Title: Mus musculus Hsf1 (Heat shock factor protein 1)

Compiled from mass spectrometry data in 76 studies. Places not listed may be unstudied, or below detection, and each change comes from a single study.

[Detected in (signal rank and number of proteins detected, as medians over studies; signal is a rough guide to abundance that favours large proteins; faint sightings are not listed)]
  cornea  no. 200 of 1100 (1 study)
  marginal zone B cells  no. 1000 of 4900 (1 study)
  splenic marginal zone B cells  no. 1000 of 4900 (1 study)
  muscle stem cells  no. 1700 of 6900 (1 study)
  spleen  no. 2100 of 8100 (3 studies, 260 to 2800)
  E0771 cells  no. 2200 of 6000 (1 study)
  naive CD4+ T cells  no. 2300 of 3800 (1 study)
  MIN6 cells  no. 3600 of 8300 (1 study)
  late 1-cell embryo  no. 3000 of 5200 (2 studies, 2700 to 3300)
  B cells  no. 3400 of 6800 (2 studies, 2800 to 4100)
  IMG microglial cells  no. 3800 of 8300 (1 study)
  MII oocytes  no. 3100 of 5200 (2 studies, 2600 to 3600)
  activated B cells  no. 3800 of 7800 (2 studies, 3800 to 3900)
  retina  no. 3800 of 7300 (1 study)
  spleen B cells  no. 3400 of 5900 (2 studies, 3300 to 3500)
  lung adenocarcinoma cells  no. 3300 of 5500 (1 study)
  cerebellum  no. 3600 of 6500 (2 studies, 3100 to 4000)
  cultured microglia  no. 3800 of 7000 (1 study)
  hematopoietic progenitor cells  no. 3700 of 6600 (1 study)
  cerebral cortex  no. 4100 of 7900 (2 studies, 2900 to 5300)
  LLC cells  no. 3400 of 5500 (1 study)
  late 2-cell embryo  no. 3400 of 5200 (2 studies, 3100 to 3600)
  embryonic stem cells  no. 3600 of 5700 (3 studies, 2400 to 5400)
  CD4+ T cells  no. 4100 of 7100 (5 studies, 680 to 4900)
  Th2 cells  no. 4100 of 7100 (1 study)
  round spermatids  no. 4100 of 7000 (1 study)
  CD8+ T cells  no. 4200 of 7100 (6 studies, 3300 to 4700)
  Ba/F3 cells  no. 3800 of 5700 (1 study)
  NIH-3T3 cells  no. 4200 of 6800 (1 study)
  B16-F10 cells  no. 4600 of 7400 (1 study)
  lymph node T cells  no. 4500 of 7000 (1 study)
  brain  no. 5300 of 9400 (1 study)
  ovary  no. 4900 of 7900 (1 study)
  bone marrow inflammatory monocytes  no. 4500 of 6700 (1 study)
  ML-1 cells  no. 4700 of 7000 (1 study)
  kidney  no. 5400 of 9000 (2 studies, 3800 to 6900)
  C2C12 cells  no. 4900 of 7200 (1 study)
  glomeruli  no. 5700 of 9700 (1 study)
  embryonic fibroblasts  no. 4800 of 6900 (7 studies, 2500 to 5900)
  T cells  no. 5100 of 7400 (1 study)
  thymus  no. 5300 of 7900 (2 studies, 5100 to 5400)
  blood progenitor cells  no. 5600 of 8300 (1 study)
  kidney glomerulus  no. 6000 of 8800 (1 study)

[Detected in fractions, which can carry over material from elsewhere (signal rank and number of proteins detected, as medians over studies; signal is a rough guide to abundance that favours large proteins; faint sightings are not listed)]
  gonadal white adipocytes, culture medium  no. 1200 of 6900 (1 study)

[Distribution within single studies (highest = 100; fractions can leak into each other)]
  microglia 100, cultured microglia 61, BV-2 cells 5
  cerebellum 100, cerebral cortex 32

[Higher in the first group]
  day 3 vs day 0 of reprogramming, CYLD-deficient — mouse embryonic fibroblasts and early iPSC colonies during reprogramming with Yamanaka factors — quantified only in KO day 3 (n=3)
  72 h of epiblast-like cell induction vs untreated — mouse embryonic stem cells (E14TG2a) differentiated towards epiblast-like cells — 2.3-fold (n=4)
  high-fat diet vs normal chow diet — liver of mice — 8.2-fold (n=8)
  4 weeks vs 1 week of age — spleen of C57BL/6J mice — 1.6-fold (n=10)

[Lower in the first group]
  8-cell embryo vs 4-cell embryo — mouse oocytes and preimplantation embryos — 2.3-fold (n=3)
  anti-CD40 (40 h) vs naive — B cells purified from lymph nodes of adult C57BL/6 mice — 1.8-fold (n=3)
  anti-CD40 + IL-4 (40 h) vs naive — B cells purified from lymph nodes of adult C57BL/6 mice — 1.6-fold (n=3)
  anti-IgM (40 h) vs naive — B cells purified from lymph nodes of adult C57BL/6 mice — 2.7-fold (n=3)
  anti-IgM + anti-CD40 (40 h) vs naive — B cells purified from lymph nodes of adult C57BL/6 mice — 2.4-fold (n=3)
  anti-IgM + anti-CD40 + IL-4 (40 h) vs naive — B cells purified from lymph nodes of adult C57BL/6 mice — 1.9-fold (n=3)
  Compound 27 Elovl1 inhibitor (7 days) vs vehicle — membrane fraction of bone marrow cells from INR leukemic mice co-cultured with bone marrow endothelial cells — 2.3-fold (n=3)
  CD3/CD28 stimulation for 48 h vs not stimulated, Foxk1 knockout — CD8+ T cells from wild-type mice — 1.8-fold (n=4)
  CYLD-deficient vs wild-type, day 4 of reprogramming — mouse embryonic fibroblasts and early iPSC colonies during reprogramming with Yamanaka factors — 1.5-fold (n=3)
  Ctu1 knockout vs control, both with 50 nM rapamycin — mouse EPP2 pancreatic cancer cells with doxycycline-induced Cas9 — 1.5-fold (n=5)
  bleomycin-induced fibrosis at day 28 vs healthy day 0 — lung tissue of mice — 2-fold (n=4)
  32 °C vs 37 °C, both in 350 mOsm/l medium — quiescent primary lung fibroblasts from mice, grown to confluence in culture — 1.4-fold (n=2)
  4F mini-oocytes (day 21) vs in vivo fully grown oocytes — oocyte-like cells (mini-oocytes) induced in culture from mouse embryonic stem cells vs fully grown oocytes collected from ovaries of mice — 4.4-fold (n=3)
  8F mini-oocytes (day 21) vs in vivo fully grown oocytes — oocyte-like cells (mini-oocytes) induced in culture from mouse embryonic stem cells vs fully grown oocytes collected from ovaries of mice — 2.2-fold (n=3)
  Pkp2 conditional knockout vs control — right ventricle of mice — 1.5-fold (n=5)

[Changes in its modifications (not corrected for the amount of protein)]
  S136 phosphorylation (P38532): pilocarpine-induced status epilepticus vs mock treatment, both 4 h after, diazepam given to both — hippocampus of adult male C57BL/6N mice — 1.6-fold lower (n=4)
  S303 phosphorylation (P38532): HBSS starvation (1 h) vs fed DMEM, in ULK1-re-expressing cells — ULK1/ULK2 double knockout mouse embryonic fibroblasts — 1.5-fold higher (n=5)
  S303 and/or S307 phosphorylation (P38532): dexamethasone vs untreated, both unstimulated — mouse 3T3-L1 adipocytes differentiated in culture — 1.7-fold higher (n=4)
  S307 phosphorylation (P38532): JAK2 V617F vs wild-type JAK2, both untreated — mouse Ba/F3 pro-B cells expressing JAK2 — 1.6-fold lower (n=4)
  S314 phosphorylation (P38532): insulin (100 nM, 10 min) vs no insulin, in dexamethasone-treated cells — mouse 3T3-L1 adipocytes differentiated in culture — 2.7-fold higher (n=4)
  S314 phosphorylation (P38532): 32 °C vs 37 °C, both in 350 mOsm/l medium — quiescent primary lung fibroblasts from mice, grown to confluence in culture — 1.5-fold higher (n=2)
  S314 phosphorylation (P38532): BVD-523 vs no inhibitor, Erk1 R84S, day 3 — mouse NIH3T3 cell clones stably expressing human Erk1 — 4.3-fold lower (n=3)
  S314 and/or S326 phosphorylation (P38532): EPO vs untreated, wild-type JAK2 — mouse Ba/F3 pro-B cells expressing JAK2 — 1.9-fold higher (n=4)
  S314 and/or S326 phosphorylation (P38532): ruxolitinib and EPO vs EPO alone, wild-type JAK2 — mouse Ba/F3 pro-B cells expressing JAK2 — 2.2-fold lower (n=4)
  S326 phosphorylation (P38532): insulin (100 nM, 10 min) vs no insulin, in dexamethasone-treated cells — mouse 3T3-L1 adipocytes differentiated in culture — 2.8-fold higher (n=4)
  S326 phosphorylation (P38532): dexamethasone vs untreated, both insulin-stimulated — mouse 3T3-L1 adipocytes differentiated in culture — 2.5-fold higher (n=4)
  S326 phosphorylation (P38532): BVD-523 vs no inhibitor, Erk1 R84S, day 3 — mouse NIH3T3 cell clones stably expressing human Erk1 — 3.9-fold lower (n=3)
  T328 phosphorylation (P38532): 32 °C vs 37 °C, both in 350 mOsm/l medium — quiescent primary lung fibroblasts from mice, grown to confluence in culture — 1.7-fold lower (n=2)
  T362 and/or T365 phosphorylation (P38532): ruxolitinib and EPO vs EPO alone, wild-type JAK2 — mouse Ba/F3 pro-B cells expressing JAK2 — quantified only in WT EPO (n=4)